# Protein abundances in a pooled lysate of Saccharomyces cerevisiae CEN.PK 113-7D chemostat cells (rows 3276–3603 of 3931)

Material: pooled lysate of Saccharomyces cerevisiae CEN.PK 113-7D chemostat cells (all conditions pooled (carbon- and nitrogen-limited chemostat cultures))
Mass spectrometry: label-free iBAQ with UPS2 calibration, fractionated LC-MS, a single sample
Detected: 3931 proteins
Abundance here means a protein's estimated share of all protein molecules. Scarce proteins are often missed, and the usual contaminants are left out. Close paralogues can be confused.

3276. NGL1 RNA exonuclease NGL1	1.2 ppm
3277. SKO1 CRE-binding bZIP protein SKO1	1.2 ppm
3278. MPP6 M-phase phosphoprotein 6 homolog	1.2 ppm
3279. YMR087W Probable ADP-ribose 1''-phosphate phosphatase YML087W	1.2 ppm
3280. SEN2 tRNA-splicing endonuclease subunit SEN2	1.2 ppm
3281. SKP2 F-box protein SKP2	1.2 ppm
3282. MDM36 Mitochondrial distribution and morphology protein 36	1.2 ppm
3283. ESF2 Pre-rRNA-processing protein ESF2	1.2 ppm
3284. PRK1 Actin-regulating kinase PRK1	1.2 ppm
3285. NDC80 Kinetochore protein NDC80	1.2 ppm
3286. HMI1 ATP-dependent DNA helicase HMI1, mitochondrial	1.2 ppm
3287. STE12 Protein STE12	1.2 ppm
3288. ATG5 Autophagy protein 5	1.2 ppm
3289. DNF2 Phospholipid-transporting ATPase DNF2	1.2 ppm
3290. SIR2 NAD-dependent histone deacetylase SIR2	1.2 ppm
3291. CIN1 Chromosome instability protein 1	1.2 ppm
3292. PEX29 Peroxisomal membrane protein PEX29	1.2 ppm
3293. TFS1 Carboxypeptidase Y inhibitor	1.2 ppm
3294. YEF1 ATP-NADH kinase YEF1	1.2 ppm
3295. ACK1 Activator of C kinase protein 1	1.2 ppm
3296. SOK1 Protein SOK1	1.2 ppm
3297. MAD3 Spindle assembly checkpoint component MAD3	1.2 ppm
3298. JJJ1 J protein JJJ1	1.2 ppm
3299. RHB1 GTP-binding protein RHB1	1.2 ppm
3300. LTV1 Protein LTV1	1.2 ppm
3301. ELP6 Elongator complex protein 6	1.2 ppm
3302. CDC16 Anaphase-promoting complex subunit CDC16	1.2 ppm
3303. PFS2 Polyadenylation factor subunit 2	1.2 ppm
3304. RAD53 Serine/threonine-protein kinase RAD53	1.2 ppm
3305. NUR1 Nuclear rim protein 1	1.2 ppm
3306. IRC20 Uncharacterized ATP-dependent helicase IRC20	1.2 ppm
3307. VHC1 Vacuolar cation-chloride cotransporter 1	1.2 ppm
3308. YKU70 ATP-dependent DNA helicase II subunit 1	1.2 ppm
3309. NNT1 Protein N-terminal and lysine N-methyltransferase EFM7	1.2 ppm
3310. NOP16 Nucleolar protein 16	1.2 ppm
3311. BDP1 Transcription factor TFIIIB component B''	1.2 ppm
3312. MNL2 Putative endoplasmic reticulum mannosidase MNL2	1.2 ppm
3313. MUM2 Protein MUM2	1.2 ppm
3314. SPT23 Protein SPT23	1.2 ppm
3315. PCI8 Cop9 signalosome complex subunit 11	1.2 ppm
3316. MKK2 MAP kinase kinase MKK2/SSP33	1.2 ppm
3317. POL2 DNA polymerase epsilon catalytic subunit A	1.2 ppm
3318. LEO1 RNA polymerase-associated protein LEO1	1.1 ppm
3319. APM2 Adaptin medium chain homolog APM2	1.1 ppm
3320. CCH1 Calcium-channel protein CCH1	1.1 ppm
3321. RAD5 DNA repair protein RAD5	1.1 ppm
3322. MPA43 Protein MPA43	1.1 ppm
3323. ALG8 Dolichyl pyrophosphate Glc1Man9GlcNAc2 alpha-1,3-glucosyltransferase	1.1 ppm
3324. BUD27 Bud site selection protein 27	1.1 ppm
3325. YPL150W Putative serine/threonine-protein kinase YPL150W	1.1 ppm
3326. MPE1 Protein MPE1	1.1 ppm
3327. YMR1 Phosphoinositide 3-phosphatase	1.1 ppm
3328. CSE4 Histone H3-like centromeric protein CSE4	1.1 ppm
3329. FUN26 Nucleoside transporter FUN26	1.1 ppm
3330. URC2 Uracil catabolism protein 2	1.1 ppm
3331. PML39 Pre-mRNA leakage protein 39	1.1 ppm
3332. PHO80 PHO85 cyclin PHO80	1.1 ppm
3333. UNG1 Uracil-DNA glycosylase	1.1 ppm
3334. STB5 Protein STB5	1.1 ppm
3335. APC5 Anaphase-promoting complex subunit 5	1.1 ppm
3336. MUK1 Protein MUK1	1.1 ppm
3337. JSN1 Protein JSN1	1.1 ppm
3338. YPT35 Endosomal/vacuolar adapter protein YPT35	1.1 ppm
3339. IRC5 Uncharacterized ATP-dependent helicase IRC5	1.1 ppm
3340. APC4 Anaphase-promoting complex subunit 4	1.1 ppm
3341. SUR2 Sphingolipid C4-hydroxylase SUR2	1.1 ppm
3342. PKP2 [Pyruvate dehydrogenase (acetyl-transferring)] kinase 2, mitochondrial	1.1 ppm
3343. YNL095C Uncharacterized transporter YNL095C	1.1 ppm
3344. SSY5 SPS-sensor serine protease component SSY5	1.1 ppm
3345. AIM32 Altered inheritance of mitochondria protein 32	1.1 ppm
3346. PEF1 Peflin	1.1 ppm
3347. SAP1 Protein SAP1	1.1 ppm
3348. RRB1 Ribosome assembly protein RRB1	1.1 ppm
3349. HRB1 Serine/arginine (SR)-type shuttling mRNA binding protein HRB1	1.1 ppm
3350. SIP5 Protein SIP5	1.1 ppm
3351. TOD6 Transcriptional regulatory protein TOD6	1.1 ppm
3352. BNI1 Protein BNI1	1.1 ppm
3353. PEX10 Peroxisome biogenesis factor 10	1.1 ppm
3354. MDS3 Negative regulator of sporulation MDS3	1.1 ppm
3355. MCM22 Inner kinetochore subunit MCM22	1.1 ppm
3356. PRP18 Pre-mRNA-splicing factor 18	1.1 ppm
3357. MYO1 Myosin-1	1.1 ppm
3358. RAV2 Regulator of V-ATPase in vacuolar membrane protein 2	1.1 ppm
3359. MSS1 tRNA modification GTPase MSS1, mitochondrial	1.1 ppm
3360. TAF1 Transcription initiation factor TFIID subunit 1	1.1 ppm
3361. CBP1 Cytochrome B pre-mRNA-processing protein 1	1 ppm
3362. MON1 Vacuolar fusion protein MON1	1 ppm
3363. PIP2 Peroxisome proliferation transcriptional regulator	1 ppm
3364. FZO1 Mitofusin FZO1	1 ppm
3365. ACF4 Assembly-complementing factor 4	1 ppm
3366. FAU1 5-formyltetrahydrofolate cyclo-ligase	1 ppm
3367. GAL80 Galactose/lactose metabolism regulatory protein GAL80	1 ppm
3368. MRF1 Peptide chain release factor 1, mitochondrial	1 ppm
3369. LAA2 Clathrin adapter accessory protein LAA2	1 ppm
3370. YEH2 Sterol esterase 2	1 ppm
3371. NUD1 Protein NUD1	1 ppm
3372. GPI13 GPI ethanolamine phosphate transferase 3	1 ppm
3373. SAY1 Steryl acetyl hydrolase 1	1 ppm
3374. MPS2 Monopolar spindle protein 2	1 ppm
3375. QRI7 tRNA N6-adenosine threonylcarbamoyltransferase, mitochondrial	1 ppm
3376. ENV10 SRP-independent targeting protein 2	1 ppm
3377. CSI1 Cop9 signalosome-interactor 1	1 ppm
3378. GPB1 Guanine nucleotide-binding protein subunit beta 1	1 ppm
3379. UBC12 NEDD8-conjugating enzyme UBC12	1 ppm
3380. BYE1 Transcription factor BYE1	1 ppm
3381. NSE1 Non-structural maintenance of chromosomes element 1	1 ppm
3382. TRM12 tRNA wybutosine-synthesizing protein 2	1 ppm
3383. CFT1 Protein CFT1	1 ppm
3384. SMC5 Structural maintenance of chromosomes protein 5	1 ppm
3385. IBD2 Protein IBD2	1 ppm
3386. VPS64 Vacuolar protein sorting-associated protein 64	1 ppm
3387. YEH1 Sterol esterase 1	1 ppm
3388. BRF1 Transcription factor IIIB 70 kDa subunit	1 ppm
3389. PEP7 Vacuolar segregation protein PEP7	1 ppm
3390. ATP22 Mitochondrial translation factor ATP22	1 ppm
3391. GUD1 Probable guanine deaminase	1 ppm
3392. ALK2 Serine/threonine-protein kinase Haspin homolog ALK2	0.99 ppm
3393. DAS1 F-box protein DAS1	0.99 ppm
3394. ESP1 Separin	0.99 ppm
3395. DCR2 Phosphatase DCR2	0.98 ppm
3396. YOR238W Uncharacterized protein YOR238W	0.98 ppm
3397. NSI1 RNA polymerase I termination factor	0.97 ppm
3398. GRX6 Monothiol glutaredoxin-6	0.97 ppm
3399. TAD1 tRNA-specific adenosine deaminase 1	0.96 ppm
3400. PCD1 Peroxisomal coenzyme A diphosphatase 1, peroxisomal	0.96 ppm
3401. CUS2 Cold sensitive U2 snRNA suppressor 2	0.96 ppm
3402. LRS4 Monopolin complex subunit LRS4	0.96 ppm
3403. OCA5 Oxidant-induced cell-cycle arrest protein 5	0.95 ppm
3404. ATG11 Autophagy-related protein 11	0.95 ppm
3405. RRN3 RNA polymerase I-specific transcription initiation factor RRN3	0.95 ppm
3406. PMT3 Dolichyl-phosphate-mannose--protein mannosyltransferase 3	0.95 ppm
3407. YKR011C Uncharacterized protein YKR011C	0.95 ppm
3408. ATG32 Autophagy-related protein 32	0.95 ppm
3409. RCN1 Calcipressin-like protein	0.94 ppm
3410. PIF1 ATP-dependent DNA helicase PIF1	0.94 ppm
3411. TDA2 Topoisomerase I damage affected protein 2	0.94 ppm
3412. PRP11 Pre-mRNA-splicing factor PRP11	0.94 ppm
3413. DOT1 Histone-lysine N-methyltransferase, H3 lysine-79 specific	0.94 ppm
3414. RCO1 Transcriptional regulatory protein RCO1	0.94 ppm
3415. GAL3 Protein GAL3	0.93 ppm
3416. DUF1 DUB-associated factor 1	0.93 ppm
3417. YOR385W Uncharacterized protein YOR385W	0.93 ppm
3418. RMD6 Sporulation protein RMD6	0.93 ppm
3419. ARG82 Inositol polyphosphate multikinase	0.93 ppm
3420. TDA9 Probable transcription factor TDA9	0.92 ppm
3421. SFL1 Flocculation suppression protein	0.92 ppm
3422. YOR022C Probable phospholipase YOR022C, mitochondrial	0.92 ppm
3423. ART5 Arrestin-related trafficking adapter 5	0.91 ppm
3424. FAR11 Factor arrest protein 11	0.91 ppm
3425. HAL5 Serine/threonine-protein kinase HAL5	0.91 ppm
3426. WAR1 Weak acid resistance protein 1	0.91 ppm
3427. ADR1 Regulatory protein ADR1	0.91 ppm
3428. YMR130W Uncharacterized protein YMR130W	0.9 ppm
3429. ATG23 Autophagy-related protein 23	0.9 ppm
3430. KTR7 Probable mannosyltransferase KTR7	0.9 ppm
3431. MDM12 Mitochondrial distribution and morphology protein 12	0.89 ppm
3432. PET111 Protein PET111, mitochondrial	0.89 ppm
3433. GLC8 Protein GLC8	0.89 ppm
3434. GPI10 GPI mannosyltransferase 3	0.89 ppm
3435. GEM1 Mitochondrial Rho GTPase 1	0.89 ppm
3436. MLH1 DNA mismatch repair protein MLH1	0.89 ppm
3437. PET122 Protein PET122, mitochondrial	0.89 ppm
3438. PRP9 Pre-mRNA-splicing factor PRP9	0.88 ppm
3439. YMR114C Abasic site processing protein YMR114C	0.88 ppm
3440. YPK9 Vacuolar cation-transporting ATPase YPK9	0.87 ppm
3441. KHA1 K(+)/H(+) antiporter 1	0.87 ppm
3442. ASI3 Probable ERAD-associated E3 ubiquitin-protein ligase ASI1	0.87 ppm
3443. MBP1 Transcription factor MBP1	0.87 ppm
3444. CDC50 Phospholipid-transporting ATPase accessory subunit CDC50	0.86 ppm
3445. SPO14 Phospholipase D1	0.86 ppm
3446. SKI8 Antiviral protein SKI8	0.86 ppm
3447. YER152C Uncharacterized protein YER152C	0.86 ppm
3448. SRB8 Mediator of RNA polymerase II transcription subunit 12	0.86 ppm
3449. BUD4 Bud site selection protein 4	0.86 ppm
3450. PHR1 Deoxyribodipyrimidine photo-lyase, mitochondrial	0.86 ppm
3451. TPO3 Polyamine transporter 3	0.85 ppm
3452. YDR131C F-box protein YDR131C	0.85 ppm
3453. GEP5 Genetic interactor of prohibitin 5, mitochondrial	0.85 ppm
3454. GAD1 Glutamate decarboxylase	0.84 ppm
3455. DUO1 DASH complex subunit DUO1	0.84 ppm
3456. SNP1 U1 small nuclear ribonucleoprotein 70 kDa homolog	0.84 ppm
3457. MFB1 Mitochondrial F-box protein MFB1	0.83 ppm
3458. YLL054C Uncharacterized transcriptional regulatory protein YLL054C	0.83 ppm
3459. GUF1 Translation factor GUF1, mitochondrial	0.83 ppm
3460. KRE28 Outer kinetochore KNL1 complex subunit KRE28	0.83 ppm
3461. BRE5 UBP3-associated protein BRE5	0.82 ppm
3462. YDR132C Uncharacterized protein YDR132C	0.82 ppm
3463. MUB1 MYND-type zinc finger protein MUB1	0.82 ppm
3464. STE5 Protein STE5	0.81 ppm
3465. PET54 Protein PET54	0.81 ppm
3466. YNL165W Uncharacterized protein YNL165W	0.81 ppm
3467. MRPL7 Large ribosomal subunit protein uL5m	0.81 ppm
3468. CAF4 CCR4-associated factor 4	0.81 ppm
3469. URH1 Uridine nucleosidase	0.8 ppm
3470. VTH1 VPS10 homolog 1	0.8 ppm
3471. JHD1 JmjC domain-containing histone demethylation protein 1	0.8 ppm
3472. PEA2 Protein PEA2	0.8 ppm
3473. RTT101 Cullin-8	0.8 ppm
3474. SPC29 Spindle pole component 29	0.79 ppm
3475. RTF1 RNA polymerase-associated protein RTF1	0.79 ppm
3476. FMT1 Methionyl-tRNA formyltransferase, mitochondrial	0.79 ppm
3477. IES5 Ino eighty subunit 5	0.79 ppm
3478. RRI2 COP9 signalosome complex subunit 10	0.79 ppm
3479. CTS2 Sporulation-specific chitinase 2	0.78 ppm
3480. LYS14 Lysine biosynthesis regulatory protein LYS14	0.78 ppm
3481. DCI1 Delta(3,5)-Delta(2,4)-dienoyl-CoA isomerase	0.78 ppm
3482. YHR078W Uncharacterized protein YHR078W	0.78 ppm
3483. VPS15 Serine/threonine-protein kinase VPS15	0.78 ppm
3484. APC1 Anaphase-promoting complex subunit 1	0.77 ppm
3485. SMF1 Manganese transporter SMF1	0.77 ppm
3486. QDR3 Quinidine resistance protein 3	0.77 ppm
3487. YPT11 GTP-binding protein YPT11	0.77 ppm
3488. CLF1 Pre-mRNA-splicing factor CLF1	0.77 ppm
3489. CSA1 CDC5 pindle pole body anchor protein 1	0.76 ppm
3490. LST7 Protein LST7	0.76 ppm
3491. GLD1 Golgi/endosome-localized DSC protein 1	0.76 ppm
3492. YMR102C WD repeat-containing protein YMR102C	0.76 ppm
3493. KAR4 Karyogamy protein KAR4	0.76 ppm
3494. YBL028C UPF0642 protein YBL028C	0.76 ppm
3495. YKL133C Protein MRG3-like	0.75 ppm
3496. FPK1 Flippase kinase 1	0.75 ppm
3497. HNT2 Bis(5'-adenosyl)-triphosphatase	0.74 ppm
3498. FHL1 Pre-rRNA-processing protein FHL1	0.74 ppm
3499. MHT1 Homocysteine S-methyltransferase 1	0.74 ppm
3500. TMC1 AN1-type zinc finger protein TMC1	0.74 ppm
3501. SEC20 Protein transport protein SEC20	0.74 ppm
3502. TAD3 tRNA-specific adenosine deaminase subunit TAD3	0.74 ppm
3503. SWC5 SWR1-complex protein 5	0.74 ppm
3504. BAR1 Barrierpepsin	0.74 ppm
3505. ATG15 Putative lipase ATG15	0.74 ppm
3506. COQ3 Ubiquinone biosynthesis O-methyltransferase, mitochondrial	0.74 ppm
3507. NCS6 Cytoplasmic tRNA 2-thiolation protein 1	0.73 ppm
3508. SIN4 Mediator of RNA polymerase II transcription subunit 16	0.73 ppm
3509. BSP1 F-actin capping regulator BSP1	0.73 ppm
3510. DNF3 Probable phospholipid-transporting ATPase DNF3	0.73 ppm
3511. MCT1 Malonyl CoA-acyl carrier protein transacylase, mitochondrial	0.73 ppm
3512. YND1 Golgi apyrase	0.73 ppm
3513. YDR444W Putative lipase YDR444W	0.72 ppm
3514. TAF8 Transcription initiation factor TFIID subunit 8	0.71 ppm
3515. NUP53 Nucleoporin NUP53	0.71 ppm
3516. APC2 Anaphase-promoting complex subunit 2	0.71 ppm
3517. SGM1 Protein SGM1	0.71 ppm
3518. ESL2 EST/SMG-like protein 2	0.71 ppm
3519. DML1 Protein DML1	0.71 ppm
3520. MTG2 GTPase MTG2, mitochondrial	0.7 ppm
3521. AIM14 Probable metalloreductase AIM14	0.7 ppm
3522. SFH1 Chromatin structure-remodeling complex subunit SFH1	0.7 ppm
3523. TUS1 Rho1 guanine nucleotide exchange factor TUS1	0.7 ppm
3524. DYN1 Dynein heavy chain, cytoplasmic	0.69 ppm
3525. SWC3 SWR1-complex protein 3	0.69 ppm
3526. PUS6 tRNA pseudouridine(31) synthase	0.69 ppm
3527. SEG1 Eisosome protein SEG1	0.69 ppm
3528. CHA4 Activatory protein CHA4	0.69 ppm
3529. AGE1 ADP-ribosylation factor GTPase-activating protein effector protein 1	0.69 ppm
3530. COX18 Cytochrome c oxidase assembly protein COX18, mitochondrial	0.69 ppm
3531. YJL070C Inactive deaminase YJL070C	0.69 ppm
3532. NTG1 Endonuclease III homolog 1	0.69 ppm
3533. YBR238C RNA-binding protein RMD9-like, mitochondrial	0.69 ppm
3534. VLD1 Vacuole localized DSC protein 1	0.69 ppm
3535. CRT10 Protein CRT10	0.68 ppm
3536. IRC6 Increased recombination centers protein 6	0.68 ppm
3537. TOS4 Protein TOS4	0.68 ppm
3538. GPI15 Phosphatidylinositol N-acetylglucosaminyltransferase subunit GPI15	0.68 ppm
3539. SUL2 Sulfate permease 2	0.67 ppm
3540. ECM2 Pre-mRNA-splicing factor SLT11	0.67 ppm
3541. KIN4 Serine/threonine-protein kinase KIN4	0.67 ppm
3542. ECM3 Protein ECM3	0.67 ppm
3543. SIP3 Membrane-anchored lipid-binding protein SIP3	0.67 ppm
3544. RAD54 DNA repair and recombination protein RAD54	0.66 ppm
3545. CSF1 Protein CSF1	0.66 ppm
3546. LCB3 Dihydrosphingosine 1-phosphate phosphatase LCB3	0.65 ppm
3547. SKS1 Serine/threonine-protein kinase SKS1	0.65 ppm
3548. GPI8 GPI-anchor transamidase	0.65 ppm
3549. CDC43 Geranylgeranyl transferase type-1 subunit beta	0.65 ppm
3550. CWC27 Peptidyl-prolyl isomerase CWC27	0.65 ppm
3551. UBP5 Ubiquitin carboxyl-terminal hydrolase 5	0.65 ppm
3552. SAS2 Histone acetyltransferase SAS2	0.64 ppm
3553. GTO1 Glutathione S-transferase omega-like 1	0.64 ppm
3554. ECM22 Sterol regulatory element-binding protein ECM22	0.64 ppm
3555. ART10 Arrestin-related trafficking adapter 10	0.64 ppm
3556. SWR1 Helicase SWR1	0.63 ppm
3557. KKQ8 Probable serine/threonine-protein kinase KKQ8	0.63 ppm
3558. NFI1 E3 SUMO-protein ligase SIZ2	0.63 ppm
3559. TWF1 Twinfilin-1	0.63 ppm
3560. YLR283W Uncharacterized protein YLR283W, mitochondrial	0.63 ppm
3561. GRC3 Polynucleotide 5'-hydroxyl-kinase GRC3	0.63 ppm
3562. ESC1 Silent chromatin protein ESC1	0.63 ppm
3563. YIL067C Uncharacterized protein YIL067C	0.62 ppm
3564. RPI1 Negative RAS protein regulator protein	0.62 ppm
3565. RIF1 Telomere length regulator protein RIF1	0.62 ppm
3566. HEL2 E3 ubiquitin-protein ligase HEL2	0.62 ppm
3567. YEL043W Uncharacterized protein YEL043W	0.62 ppm
3568. VPS38 Vacuolar protein sorting-associated protein 38	0.62 ppm
3569. CAF120 CCR4-NOT transcriptional complex subunit CAF120	0.61 ppm
3570. HUA2 Protein HUA2	0.61 ppm
3571. RTC1 Restriction of telomere capping protein 1	0.61 ppm
3572. JHD2 Histone demethylase JHD2	0.61 ppm
3573. CCZ1 Vacuolar fusion protein CCZ1	0.61 ppm
3574. MDM1 Structural protein MDM1	0.61 ppm
3575. CDC7 Cell division control protein 7	0.61 ppm
3576. CRZ1 Transcriptional regulator CRZ1	0.61 ppm
3577. ULS1 ATP-dependent helicase ULS1	0.61 ppm
3578. PFD1 Prefoldin subunit 1	0.61 ppm
3579. HIR1 Protein HIR1	0.61 ppm
3580. LTE1 Guanine nucleotide exchange factor LTE1	0.61 ppm
3581. INP51 Phosphatidylinositol 4,5-bisphosphate 5-phosphatase INP51	0.6 ppm
3582. ARE1 Sterol O-acyltransferase 1	0.6 ppm
3583. YGK3 Glycogen synthase kinase-3 homolog YGK3	0.6 ppm
3584. BUD5 Bud site selection protein 5	0.6 ppm
3585. SAC7 GTPase-activating protein SAC7	0.58 ppm
3586. SMC6 Structural maintenance of chromosomes protein 6	0.58 ppm
3587. SKN1 Beta-glucan synthesis-associated protein SKN1	0.58 ppm
3588. JIP4 Uncharacterized protein JIP4	0.58 ppm
3589. PGS1 CDP-diacylglycerol--glycerol-3-phosphate 3-phosphatidyltransferase	0.58 ppm
3590. RPB3 DNA-directed RNA polymerase II subunit RPB3	0.58 ppm
3591. RSC30 Chromatin structure-remodeling complex protein RSC30	0.57 ppm
3592. ECM4 Glutathione S-transferase omega-like 2	0.57 ppm
3593. RGD3 Rho-GTPase-activating protein RGD3	0.57 ppm
3594. CTF3 Inner kinetochore subunit CTF3	0.57 ppm
3595. PLB3 Lysophospholipase 3	0.57 ppm
3596. YJR141W Uncharacterized protein YJR141W	0.57 ppm
3597. MTC4 Maintenance of telomere capping protein 4	0.56 ppm
3598. AVT4 Vacuolar amino acid transporter 4	0.56 ppm
3599. YMR209C Uncharacterized protein YMR209C	0.56 ppm
3600. VIR1 Protein virilizer	0.55 ppm
3601. ECM9 Protein ECM9	0.55 ppm
3602. YSH1 Endoribonuclease YSH1	0.54 ppm
3603. TGS1 Trimethylguanosine synthase	0.54 ppm